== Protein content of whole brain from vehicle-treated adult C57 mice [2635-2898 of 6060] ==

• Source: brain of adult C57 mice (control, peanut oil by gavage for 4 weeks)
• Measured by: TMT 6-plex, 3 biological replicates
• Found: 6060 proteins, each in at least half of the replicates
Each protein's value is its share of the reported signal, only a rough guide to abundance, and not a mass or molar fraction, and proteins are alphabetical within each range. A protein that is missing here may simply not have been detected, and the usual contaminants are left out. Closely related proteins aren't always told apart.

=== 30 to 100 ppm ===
Aass; Abcb9; Abl2; Abraxas2; Acat2; Actl6b; Adar; Adgrl2; Agpat4; Ahsg; Ak4; Anxa4; Ap3b1; Apmap; Arglu1; Arih1; Arpc1b; Arpp19; Arsb; Aspa; Asph; Atcay; Atp2a3; Atp5f1d; Atpaf2; Bag2.
Banf1; Bcap29; Bcar1; Bcat1; Bcs1l; Bles03; Bmerb1; Borcs5; Bpgm; Brap; Ca14; Ca4; Cacnb3; Camsap3; Capza1; Ccdc9; Cd9; Cdh11; Cdk17; Chchd4; Clic6; Cnnm3; Cntnap5a; Coa7; Coq3; Cpox.
Cpt1a; Cpt1c; Crtc1; Cryab; Csnk1e; Cspg5; Ctps1; Dhodh; Dhrs7b; Dhx36; Dtd1; Dzank1; Edf1; Eif2b4; Eif2b5; Eif4a2; Emc2; Emc8; Eml5; Endod1; Ephx2; Erbb4; Etnppl; Evl; F3; Fahd2a.
Fam171b; Fsd1l; Gatad2b; Gemin5; Gfus; Ggt7; Gjc3; Gmfb; Gng7; Golph3; Gorasp2; Gramd1b; Grid1; Gsto1; Gucy1a1; Hapln2; Hebp1; Hectd3; Heph; Hint2; Hscb; Hsdl1; Hsdl2; Impact; Isoc1; Ist1.
Itgb8; Jpt1; Kcna1; Kif3c; Lama1; Lama4; Lamp1; Lancl1; Lars2; Lmtk3; Lrrtm3; Luc7l; Macrod2; Map2k2; Map2k6; Map2k7; Map6d1; Mark3; Mast3; Me2; Mfap1b/Mfap1a; Mindy1; Mios; Mlf2; Mlycd; Mpc1.
Mpc2; Mras; Mrps7; Mta1; Mtch1; Mtmr2; Mtus2; Mug1; Naa50; Ndufs6; Ndufv3; Nectin1; Nfu1; Nme3; Nmt2; Nol3; Nop58; Nova2; Nrgn; Nrp2; Nsmf; Nt5c; Nudt11/Nudt10; Nup88; Otud7a; Oxsm.
Pacsin3; Paf1; Pafah1b2; Pals1; Papss1; Parp1; Pcp4l1; Pdcd6; Pdk2; Pdlim1; Phf5a; Pik3cb; Pitpnc1; Pitpnm3; Pla2g7; Plin3; Pls1; Plxnc1; Polr2h; Ppif; Ppig; Ppil1; Ppip5k1; Ppp1r1a; Ppp1r1b; Ppp2cb.
Ppt1; Pqbp1; Prkar1b; Prkg2; Prph; Psme2; Ptn; Ralyl; Rbm25; Rbx1; Rftn2; Ripor1; Rnf20; Rnf31; Rnps1; Rpl31; Rpl37; Rps14; Rps21; Rps25; RtcA; Rtkn; S100a13; Sardh; Sbds; Scamp3.
Scrn2; Seh1l; Selenoo; Sema4a; Serpinh1; Sez6l; Sh3bgrl3; Shd; Shisa9; Shtn1; Sipa1l2; Skic8; Slc20a2; Slc30a1; Slc30a3; Slc4a3; Sltm; Smap2; Smyd5; Snrpc; Spata2l; Speg; Spock2; Spon1; Srsf3; Ssrp1.
Sst; Stk38l; Stk4; Stt3b; Synj2bp; Tcp11l1; Tgfbrap1; Tial1; Timm50; Timm8a1; Tinagl1; Tmem11; Tmem30a; Tnrc6b; Trmt112; Tsfm; Uap1l1; Ube2q1; Ubfd1; Usp10; Usp19; Vamp1; Vat1; Vps35l; Wbp11; Wbp2.
Wdr11; Wipf2; Xrn2; Zfyve1.